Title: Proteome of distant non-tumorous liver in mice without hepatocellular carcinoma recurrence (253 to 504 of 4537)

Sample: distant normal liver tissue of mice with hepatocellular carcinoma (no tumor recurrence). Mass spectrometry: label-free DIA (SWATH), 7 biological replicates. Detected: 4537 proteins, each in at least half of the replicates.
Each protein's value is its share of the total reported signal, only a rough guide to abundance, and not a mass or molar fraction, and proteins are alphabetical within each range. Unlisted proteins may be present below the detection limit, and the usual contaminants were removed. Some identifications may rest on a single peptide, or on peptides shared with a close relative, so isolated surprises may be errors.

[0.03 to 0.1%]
Arylacetamide deacetylase (Aadac); Kynurenine/alpha-aminoadipate aminotransferase, mitochondrial (Aadat); Alpha-aminoadipic semialdehyde synthase, mitochondrial (Aass); ATP-binding cassette sub-family D member 3 (Abcd3); 3-ketoacyl-CoA thiolase A, peroxisomal (Acaa1a); Acyl-CoA dehydrogenase family member 11 (Acad11); Very long-chain specific acyl-CoA dehydrogenase, mitochondrial (Acadvl); Cytoplasmic aconitate hydratase (Aco1); Aconitase 2, mitochondrial (Aco2); Acyl-coenzyme A thioesterase 13 (Acot13).
Peroxisomal acyl-coenzyme A oxidase 1 (Acox1); Medium-chain acyl-CoA ligase ACSF2, mitochondrial (Acsf2); Long-chain-fatty-acid--CoA ligase 5 (Acsl5); Acyl-coenzyme A synthetase ACSM5, mitochondrial (Acsm5); Actin, alpha cardiac muscle 1 (Actc1); Alanine--glyoxylate aminotransferase 2, mitochondrial (Agxt2); Apoptosis-inducing factor 1, mitochondrial (Aifm1); 3-alpha-hydroxysteroid dehydrogenase type 1 (Aldo-keto reductase family 1, member C14) (Akr1c14); Delta-aminolevulinic acid dehydratase (Alad); Aldehyde dehydrogenase, cytosolic 1 (Aldh1a7).
Aldehyde dehydrogenase family 3 member A2 (Aldh3a2); 2-aminomuconic semialdehyde dehydrogenase (Aldh8a1); Probable imidazolonepropionase (Amdhd1); Apolipoprotein A-II (Apoa2); Apolipoprotein E (Apoe); Aquaporin-1 (Aqp1); ADP-ribosylation factor 5 (Arf5); Actin-related protein 2/3 complex subunit 4 (Arpc4); Aspartate dehydrogenase domain-containing protein (Aspdh); Copper transport protein ATOX1 (Atox1).
Sodium/potassium-transporting ATPase subunit alpha-1 (Atp1a1); ATP synthase F(1) complex subunit gamma, mitochondrial (Atp5f1c); ATP synthase F(1) complex subunit epsilon, mitochondrial (Atp5f1e); ATP synthase F(0) complex subunit g, mitochondrial (Atp5mg); ATP synthase F(0) complex subunit j, mitochondrial (Atp5mj); ATP synthase peripheral stalk subunit d, mitochondrial (Atp5pd); D-beta-hydroxybutyrate dehydrogenase, mitochondrial (Bdh1); Flavin reductase (NADPH) (Blvrb); Serine hydrolase BPHL (Bphl); Complement C3 (C3).
Carbonic anhydrase 2 (Ca2); Calmodulin-1 (Calm1); Carbonyl reductase [NADPH] 1 (Cbr1); Cystathionine beta-synthase (Cbs); Liver carboxylesterase 1 (Ces1); Pyrethroid hydrolase Ces2e (Ces2e); Cofilin-1 (Cfl1); Choline dehydrogenase, mitochondrial (Chdh); CDGSH iron-sulfur domain-containing protein 1 (Cisd1); ATP-dependent clpX-like chaperone, mitochondrial (Clpx).
Cytochrome c oxidase subunit 5A, mitochondrial (Cox5a); Cytochrome c oxidase subunit 6B1 (Cox6b1); Cytochrome c oxidase subunit 7A2, mitochondrial (Cox7a2); Quinone oxidoreductase (Cryz); Cathepsin D (Ctsd); Cytochrome P450 1A2 (Cyp1a2); Cytochrome P450 2A12 (Cyp2a12); Cytochrome P450 2C50 (Cyp2c50); Cytochrome P450 (EC 1.14.14.-) (Cyp2d26); Cytochrome P450 2D9 (Cyp2d9).
Lipoamide acyltransferase component of branched-chain alpha-keto acid dehydrogenase complex, mitochondrial (Dbt); D-dopachrome decarboxylase (Ddt); Dehydrogenase/reductase SDR family member 4 (Dhrs4); Dimethylglycine dehydrogenase, mitochondrial (Dmgdh); Dihydropyrimidine dehydrogenase [NADP(+)] (Dpyd); Dihydropyrimidinase (Dpys); Enoyl-CoA hydratase domain-containing protein 3, mitochondrial (Echdc3); Enoyl-CoA delta isomerase 1, mitochondrial (Eci1); Elongation factor 1-gamma (Eef1g); Peroxisomal bifunctional enzyme (Ehhadh).
Eukaryotic initiation factor 4A-I (Eif4a1); Eukaryotic translation initiation factor 5A-1 (Eif5a); Ephrin type-B receptor 6 (Ephb6); Electron transfer flavoprotein-ubiquinone oxidoreductase, mitochondrial (Etfdh); Fatty acid-binding protein, intestinal (Fabp2); Protein FAM162A (Fam162a); Ubiquitin-like FUBI-ribosomal protein eS30 fusion protein (Fau); Farnesyl pyrophosphate synthase (Fdps); Adrenodoxin, mitochondrial (Fdx1); Fibrinogen alpha chain (Fga).
Fibrinogen beta chain (Fgb); Filamin-B (Flnb); Flavin-containing monooxygenase 5 (Fmo5); Formimidoyltransferase-cyclodeaminase (Ftcd); Alpha glucosidase 2 alpha neutral subunit (Ganab); Glutamine amidotransferase-like class 1 domain-containing protein 3, mitochondrial (Gatd3); Rab GDP dissociation inhibitor beta (Gdi2); Glutamine synthetase (Glul); Glycine N-acyltransferase (Glyat); Aspartate aminotransferase, cytoplasmic (Got1).
Glucose-6-phosphate isomerase (Gpi); Glutathione S-transferase kappa 1 (Gstk1); Glutathione S-transferase Mu 6 (Gstm6); Glutathione S-transferase omega-1 (Gsto1); Glutathione S-transferase theta-1 (Gstt1); Histone H1.2 (H1-2); 2-hydroxyacyl-CoA lyase 1 (Hacl1); Histidine ammonia-lyase (Hal); Vigilin (Hdlbp); Homogentisate 1,2-dioxygenase (Hgd).
3-hydroxyisobutyrate dehydrogenase, mitochondrial (Hibadh); Hydroxymethylglutaryl-CoA lyase, mitochondrial (Hmgcl); Heterogeneous nuclear ribonucleoproteins A2/B1 (Hnrnpa2b1); Heterogeneous nuclear ribonucleoprotein A3 (Hnrnpa3); Heterogeneous nuclear ribonucleoprotein U (Hnrnpu); Haptoglobin (Hp); Heat shock protein HSP 90-alpha (Hsp90aa1); Hypoxia up-regulated protein 1 (Hyou1); Inositol monophosphatase 1 (Impa1); Ubiquitin-like protein ISG15 (Isg15).
Isovaleryl-CoA dehydrogenase, mitochondrial (Ivd); Ketohexokinase (Khk); Kininogen-1 (Kng1); Endoribonuclease LACTB2 (Lactb2); Probable D-lactate dehydrogenase, mitochondrial (Ldhd); Protein ERGIC-53 (Lman1); Vesicular integral-membrane protein VIP36 (Lman2); Leucine-rich repeat-containing protein 59 (Lrrc59); Acyl-protein thioesterase 1 (Lypla1); Alpha-mannosidase 2 (Man2a1).
Amine oxidase [flavin-containing] B (Maob); Macrophage migration inhibitory factor (Mif); Mitochondrial pyruvate carrier 1 (Mpc1); Mitochondrial peptide methionine sulfoxide reductase (Msra); Murinoglobulin-1 (Mug1); Major urinary protein 20 (Mup20); Major urinary protein 5 (Major urinary protein 8) (Mup8); Myosin-9 (Myh9); N-acetyltransferase family 8 member 2 (Nat8f2); NAD(P)H-hydrate epimerase (Naxe).
NADH dehydrogenase [ubiquinone] 1 alpha subcomplex subunit 5 (Ndufa5); NADH dehydrogenase [ubiquinone] 1 beta subcomplex subunit 11, mitochondrial (Ndufb11); NADH dehydrogenase [ubiquinone] 1 subunit C2 (Ndufc2); NADH:ubiquinone oxidoreductase core subunit S1 (Ndufs1); Na(+)/H(+) exchange regulatory cofactor NHE-RF1 (Nherf1); Omega-amidase NIT2 (Nit2); Nucleoside diphosphate kinase B (Nme2); Polyadenylate-binding protein 1 (Pabpc1); Poly(rC)-binding protein 1 (Pcbp1); Propionyl-CoA carboxylase alpha chain, mitochondrial (Pcca).
Phosphoenolpyruvate carboxykinase, cytosolic [GTP] (Pck1); Ethanolamine-phosphate cytidylyltransferase (Pcyt2); Programmed cell death 6-interacting protein (Pdcd6ip); Pyruvate dehydrogenase E1 component subunit alpha, somatic form, mitochondrial (Pdha1); Pyruvate dehydrogenase E1 component subunit beta, mitochondrial (Pdhb); Protein disulfide-isomerase A4 (Pdia4); Phosphatidylethanolamine-binding protein 1 (Pebp1); Peroxisomal trans-2-enoyl-CoA reductase (Pecr); 6-phosphogluconate dehydrogenase, decarboxylating (Pgd); 6-phosphogluconolactonase (Pgls).
Prohibitin-2 (Phb2); Peroxisomal sarcosine oxidase (Pipox); Serum paraoxonase/arylesterase 1 (Pon1); NADPH--cytochrome P450 reductase (Por); Thioredoxin-dependent peroxide reductase, mitochondrial (Prdx3); Peroxiredoxin-4 (Prdx4); Proteasome subunit alpha type-1 (Psma1); Proteasome subunit alpha type-2 (Psma2); Proteasome subunit alpha type-4 (Psma4); Proteasome subunit alpha type-7 (Psma7).
Proteasome subunit beta type-1 (Psmb1); 26S proteasome regulatory subunit 4 (Psmc1); Proteasome activator complex subunit 1 (Psme1); Nicotinate-nucleotide pyrophosphorylase [carboxylating] (Qprt); Ras-related protein Rab-1B (Rab1b); Ras-related protein Rab-33B (Rab33b); Small ribosomal subunit protein RACK1 (Rack1); Retinoic acid-induced protein 2 (Rai2); GTP-binding nuclear protein Ran (Ran); Radixin (Rdx).
Receptor expression-enhancing protein 6 (Reep6); Transforming protein RhoA (Rhoa); Large ribosomal subunit protein uL1 (Rpl10a); Large ribosomal subunit protein uL5 (Rpl11); Large ribosomal subunit protein eL14 (Rpl14); Large ribosomal subunit protein uL22 (Rpl17); Large ribosomal subunit protein eL20 (Rpl18a); Large ribosomal subunit protein eL19 (Rpl19); Large ribosomal subunit protein eL22 (Rpl22); Large ribosomal subunit protein uL14 (Rpl23).
Large ribosomal subunit protein eL24 (Rpl24); Large ribosomal subunit protein eL27 (Rpl27); Large ribosomal subunit protein eL28 (Rpl28); Large ribosomal subunit protein eL29 (Rpl29); Large ribosomal subunit protein eL31 (Rpl31); Large ribosomal subunit protein uL29 (Rpl35); Large ribosomal subunit protein uL18 (Rpl5); Large ribosomal subunit protein uL30 (Rpl7); Large ribosomal subunit protein uL10 (Rplp0); Dolichyl-diphosphooligosaccharide--protein glycosyltransferase subunit 1 (Rpn1).
Small ribosomal subunit protein uS11 (Rps14); Small ribosomal subunit protein uS19 (Rps15); Small ribosomal subunit protein uS9 (Rps16); Small ribosomal subunit protein eS19 (Rps19); Small ribosomal subunit protein uS5 (Rps2); Small ribosomal subunit protein uS10 (Rps20); Small ribosomal subunit protein eS28 (Rps28); Small ribosomal subunit protein uS7 (Rps5); Small ribosomal subunit protein eS7 (Rps7); Small ribosomal subunit protein uS4 (Rps9).
Ribosome-binding protein 1 (Rrbp1); Small COPII coat GTPase SAR1B (Sar1b); Succinate dehydrogenase [ubiquinone] iron-sulfur subunit, mitochondrial (Sdhb); Protein transport protein Sec61 subunit alpha isoform 1 (Sec61a1); Methanethiol oxidase (Selenbp1); Alpha-1-antitrypsin 1-1 (Serpina1a); Serine (or cysteine) peptidase inhibitor, clade A, member 3K (Serpina3k); Serine hydroxymethyltransferase (EC 2.1.2.1) (Shmt1); Serine hydroxymethyltransferase, mitochondrial (Shmt2); Hepatic sodium/bile acid cotransporter (Slc10a1).
Tricarboxylate transport protein, mitochondrial (Slc25a1); Mitochondrial dicarboxylate carrier (Slc25a10); Electrogenic aspartate/glutamate antiporter SLC25A13, mitochondrial (Slc25a13); Mitochondrial carnitine/acylcarnitine carrier protein (Slc25a20); Long-chain fatty acid transport protein 2 (Slc27a2); Long-chain fatty acid transport protein 5 (Slc27a5); Solute carrier family 37 (glucose-6-phosphate transporter), member 4 (Slc37a4); Staphylococcal nuclease domain-containing protein 1 (Snd1); U1 small nuclear ribonucleoprotein A (Snrpa); Superoxide dismutase [Mn], mitochondrial (Sod2).
Spectrin beta chain, non-erythrocytic 1 (Sptbn1); Translocon-associated protein subunit alpha (Ssr1); START domain-containing protein 10 (Stard10); Succinate--CoA ligase [ADP-forming] subunit beta, mitochondrial (Sucla2); Succinate--CoA ligase [GDP-forming] subunit beta, mitochondrial (Suclg2); Sulfotransferase 1A1 (Sult1a1); Sulfotransferase 2A8 (Sult2a8); TAF6-like RNA polymerase II p300/CBP-associated factor-associated factor 65 kDa subunit 6L (Taf6l); Mitochondrial import inner membrane translocase subunit Tim13 (Timm13); Cell cycle control protein 50A (Tmem30a).
Thiol S-methyltransferase TMT1B (Tmt1b); Tropomyosin alpha-3 chain (Tpm3); Tetratricopeptide repeat protein 36 (Ttc36); Transthyretin (Ttr); Tubulin alpha-1C chain (Tuba1c); Elongation factor Tu, mitochondrial (Tufm); Ubiquitin-conjugating enzyme E2 variant 2 (Ube2v2); Ubiquitin-fold modifier 1 (Ufm1); UDP-glucose 6-dehydrogenase (Ugdh); UDP-glucuronosyltransferase 1A1 (Ugt1a1).
UDP-glucuronosyltransferase 2A3 (Ugt2a3); UDP-glucuronosyltransferase (EC 2.4.1.17) (Ugt2b34); Cytochrome b-c1 complex subunit 2, mitochondrial (Uqcrc2); Cytochrome b-c1 complex subunit Rieske, mitochondrial (Uqcrfs1); Cytochrome b-c1 complex subunit 8 (Uqcrq); Urocanate hydratase (Uroc1); Vesicle-associated membrane protein 3 (Vamp3); Vesicle-associated membrane protein-associated protein A (Vapa); Synaptic vesicle membrane protein VAT-1 homolog (Vat1); Transitional endoplasmic reticulum ATPase (Vcp).
Non-selective voltage-gated ion channel VDAC1 (Vdac1); 14-3-3 protein zeta/delta (Ywhaz).